Canis lupus Plastin 3 (PLS3)

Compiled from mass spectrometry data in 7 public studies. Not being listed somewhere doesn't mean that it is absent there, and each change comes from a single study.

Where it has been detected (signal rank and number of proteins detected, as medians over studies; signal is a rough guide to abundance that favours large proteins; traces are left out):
- endothelial colony-forming cells | no. 200 of 7200 (1 study)
- MDCK cells (Canis lupus familiaris with Influenza A virus) | no. 290 of 1300 (1 study)
- SI-6 cells (Canis lupus familiaris with Influenza A virus) | no. 470 of 1300 (1 study)
- mammary tumor | no. 970 of 2000 (1 study)

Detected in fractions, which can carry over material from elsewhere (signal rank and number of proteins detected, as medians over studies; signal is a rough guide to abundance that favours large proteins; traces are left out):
- ileum, mucus | no. 50 of 3100 (1 study)
- jejunum, mucus | no. 70 of 3500 (1 study)
- duodenum, mucus | no. 100 of 3300 (1 study)
- adipose-derived mesenchymal stem cells, culture medium | no. 45 of 580 (2 studies, 40 to 50)
- proximal colon, mucus | no. 160 of 3200 (1 study)
- cecum, mucus | no. 160 of 2700 (1 study)
- distal colon, mucus | no. 220 of 3600 (1 study)
- MDCK cells, extracellular vesicles | no. 150 of 570 (1 study)